COA1 Caffeoyl-CoA O-methyltransferase in Oryza sativa

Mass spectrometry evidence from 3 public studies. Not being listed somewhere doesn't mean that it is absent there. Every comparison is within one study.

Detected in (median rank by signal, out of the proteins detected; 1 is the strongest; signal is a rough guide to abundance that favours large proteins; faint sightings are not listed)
leaf (Oryza sativa with Schizotetranychus oryzae) [rank 300 of 510 (1 study)]
shoot (Oryza sativa with Rhizoctonia solani) [rank 1000 of 4300 (1 study)]
shoot [rank 1000 of 4300 (1 study)]
leaf [rank 1900 of 3300 (2 studies, 330 to 3400)]